## Pglym78, Phosphoglycerate mutase, Drosophila melanogaster [Q9VAN7]

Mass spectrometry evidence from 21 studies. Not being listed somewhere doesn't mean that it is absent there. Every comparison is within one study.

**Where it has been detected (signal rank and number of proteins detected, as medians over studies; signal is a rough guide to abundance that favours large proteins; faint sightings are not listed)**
head	no. 110 of 5300 (3 studies, 100 to 170)
prepupa	no. 160 of 6900 (1 study)
whole body	no. 120 of 3100 (3 studies, 83 to 220)
flight muscle	no. 140 of 2200 (1 study)
larva	no. 230 of 5000 (1 study)
embryo	no. 360 of 1600 (1 study)
female reproductive tract	no. 440 of 1700 (1 study)
male accessory gland	no. 670 of 1500 (1 study)
midgut	no. 810 of 1400 (3 studies, 360 to 910)

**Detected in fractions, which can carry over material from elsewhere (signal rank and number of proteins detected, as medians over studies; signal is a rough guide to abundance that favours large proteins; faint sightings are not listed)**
brain, mitochondria	no. 45 of 2000 (1 study)
L2-4 cells, cytoplasm	no. 250 of 3300 (1 study)
L2-4 cells, membranes	no. 430 of 3900 (1 study)
embryo, nuclear matrix	no. 370 of 1300 (1 study)
Kc167 cells, nucleus	no. 630 of 3600 (1 study)
L2-4 cells, soluble nuclear extract	no. 690 of 3800 (1 study)
L2-4 cells, chromatin	no. 880 of 3400 (1 study)

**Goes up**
dissected guts of adult male Drosophila melanogaster | P. entomophila infection (16 h) vs uninfected | 1.6× (n=5)
dissected guts of adult female Drosophila melanogaster | P. entomophila infection (16 h) vs uninfected | 1.9× (n=5)

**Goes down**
fat body of third instar Drosophila melanogaster larvae | POLγ exonuclease-deficient mtDNA mutator vs tamas wild-type control | 2× (n=4)
indirect flight muscles of adult Drosophila melanogaster | salm knockdown vs wild type | 2× (n=2)

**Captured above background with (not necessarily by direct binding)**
NeutrAvidin pull-downs of biotinylated proteins from fat body of Drosophila melanogaster larvae 6 h after wing imaginal disc ablation | cytosolic V5-TurboID vs lacZ without TurboID | 24× (n=3)
NeutrAvidin pull-downs of biotinylated proteins from fat body of Drosophila melanogaster larvae 0 h after wing imaginal disc ablation | cytosolic V5-TurboID vs lacZ without TurboID | 73× (n=3)
NeutrAvidin pull-downs of biotinylated proteins from fat body of non-ablated Drosophila melanogaster larvae, sampled at the 0 h time point | cytosolic V5-TurboID vs lacZ without TurboID | 58× (n=3)

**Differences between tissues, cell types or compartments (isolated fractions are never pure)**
Drosophila melanogaster | jump muscle vs flight muscle | 1.4× lower (n=2)

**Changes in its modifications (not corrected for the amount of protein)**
K101 SUMOylation (diGly remnant on lysine) (Q9VAN7): ovaries of adult Drosophila melanogaster, Ni-affinity purified and K-GG enriched | 6xHis-SUMO-TR pull-down vs wild-type control pull-down | quantified only in His-SUMO (n=3)
K159 SUMOylation (diGly remnant on lysine) (Q9VAN7): ovaries of adult Drosophila melanogaster, Ni-affinity purified and K-GG enriched | 6xHis-SUMO-TR pull-down vs wild-type control pull-down | quantified only in His-SUMO (n=3)